Title: Whole-cell proteome of mouse CGR8 embryonic stem cells (rows 1–273 of 6008)

CGR8 is a feeder-independent mouse embryonic stem cell line, grown here on gelatin in serum-containing medium with LIF, which keeps the cells self-renewing and pluripotent. Whole-cell lysates were digested and measured by label-free data-independent mass spectrometry. These cells are the control line of a study on how the nuclear-body protein PML sustains pluripotency. The study describes the control as carrying the empty shRNA vector alongside the PML knockdown line.

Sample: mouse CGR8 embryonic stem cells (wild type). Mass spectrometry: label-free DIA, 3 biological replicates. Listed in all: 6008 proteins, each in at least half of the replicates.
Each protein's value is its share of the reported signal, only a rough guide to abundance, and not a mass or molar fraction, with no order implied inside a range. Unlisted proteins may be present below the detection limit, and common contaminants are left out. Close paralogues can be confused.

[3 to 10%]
- H2ax
- H2bc7/H2bc14/H2bc3/…

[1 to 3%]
- Eno1
- Gapdh
- H4c1
- Ppia

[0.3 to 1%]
- Actb/Actg1
- Aldoa
- Eef1a1
- H2az1/H2az2
- H2bc21
- H3-5/H3c1/H3c2/…
- H3f4
- Hnrnpa1
- Hnrnpa3
- Hnrnpu
- Hsp90aa1
- Hsp90ab1
- Hspa1l/Hspa2/Hspa1b/…
- Hspa8
- Ncl
- Npm1
- Pkm
- Prdx1
- Rpl6
- Rps14
- Rps20
- Rps3
- Set
- Tuba1c
- Tuba3a/Tuba4a/Tuba1c
- Tubb1/Tubb4b/Tubb5/…
- Tubb4a

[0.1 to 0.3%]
- Actc1/Acta1
- Adgb
- Adh5
- Atp5f1a
- Atp5f1b
- Atp5po
- Btf3
- Canx
- Cct2
- Ddx21
- Ddx5
- Eef1g
- Eef2
- Eif4a1
- Eif5a
- Fabp3
- Gart
- Got1
- Gsta4
- H1-1
- H1-4
- H1-5
- Hmgb1
- Hmgb2
- Hnrnpa2b1
- Hnrnpc
- Hnrnpk
- Hsp90b1
- Hspa2/Hspa8
- Hspa4
- Hspa5
- Hspa9
- Hspb1
- Hspd1
- Hspe1
- Ldha
- Lmnb1
- Mdh2
- Mif
- Mybbp1a
- Myh9
- Nasp
- Nme1/Nme2
- Nme2
- Nolc1
- Pabpc1
- Pcbp1
- Pdia6
- Pebp1
- Pfn1
- Pgam1
- Pgk1
- Ptbp1
- Ptges3
- Rack1
- Ran
- Rbbp4
- Rpl10a
- Rpl10l/Rpl10
- Rpl12
- Rpl13
- Rpl13a
- Rpl14
- Rpl15
- Rpl17
- Rpl18
- Rpl19
- Rpl21
- Rpl23
- Rpl26
- Rpl27
- Rpl27a
- Rpl28
- Rpl3
- Rpl31
- Rpl32
- Rpl35a
- Rpl36
- Rpl4
- Rpl5
- Rpl7
- Rpl7a
- Rpl8
- Rps11
- Rps12
- Rps13
- Rps16
- Rps18
- Rps19
- Rps2
- Rps21
- Rps23
- Rps25
- Rps28
- Rps3a
- Rps4x
- Rps5
- Rps6
- Rps8
- Rps9
- Rpsa
- Slc25a3
- Snrpd2
- Sod1
- Srsf3
- Srsf7
- Stip1
- Tkt
- Tpi1
- Tpt1
- Trap1
- Trim28
- Tuba4a/Tuba1c
- Tubb4b/Tubb5/Tubb2a/…
- Tubb5
- Vcp
- Ybx1
- Ywhae
- Ywhag
- Ywhah
- Ywhaz

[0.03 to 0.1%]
- Acss2
- Actn3/Actn4/Actn1
- Aimp1
- Akr1b1
- Aldh2
- Arhgdia
- Atp1a1
- Atp5if1
- Atp5pd
- C1qbp
- Cacybp
- Calr
- Cbx3
- Cct3
- Cct4
- Cct5
- Cct6a
- Cct8
- Cdv3
- Cfl1
- Ckb
- Cltc
- Cox6c
- Ddx39a
- Dhx15
- Dppa5a
- Eef1b
- Eif3a
- Eif4g1
- Eif4h
- Fkbp3
- Fkbp4
- Flnb
- Fus
- Ganab
- Gdi2
- Glo1
- Got2
- H1-2
- Hmga1
- Hnrnpab
- Hnrnpf
- Hnrnph1/Hnrnph2
- Hnrnpl
- Hnrnpm
- Igf2bp1
- Impdh2
- Kpnb1
- Lap3
- Ldhb
- Lgals1
- Mdh1
- Msh6
- Mthfd1
- Naca
- Nup160
- Pa2g4
- Parp1
- Pcbp2
- Pcbp3/Pcbp1/Pcbp2
- Pcna
- Pdia3
- Pgam2/Pgam1
- Pgpep1
- Phb1
- Phb2
- Prdx4
- Prdx6
- Prpf19
- Psma1
- Psmd2
- Ptma
- Qdpr
- Rab6a
- Ranbp2
- Rbm39
- Rcc2
- Rhoa
- Rpl10
- Rpl18a
- Rpl22
- Rpl24
- Rpl29
- Rpl30
- Rpl34
- Rpl35
- Rpl36a
- Rpl38
- Rplp0
- Rps10
- Rps15
- Rps15a
- Rps17
- Rps26
- Rps27a
- Rps29
- Rps7
- Rtn4
- Serbp1
- Sfpq
- Slc25a5
- Snu13
- Snx5
- Srrm2
- Srsf2
- Sub1
- Tacc2
- Tagln2
- Tagln3/Tagln2
- Taldo1
- Tcp1
- Tdh
- Tpm3-rs7
- Txn
- Uba1
- Uba2
- Ube2l3
- Vdac2
- Zpr1

Histones (H2B, H2AX, H4, H3, H2A.Z) are among the most abundant proteins, as expected for a whole-cell lysate of rapidly dividing cells with a large nucleus. Also prominent are glycolytic enzymes (GAPDH, enolase, aldolase, pyruvate kinase, phosphoglycerate kinase), chaperones of the HSP70 and HSP90 families, ribosomal proteins and hnRNPs, which matches the glycolytic, translation-heavy metabolism of embryonic stem cells. Values are each protein's share of the total measured intensity, not absolute amounts.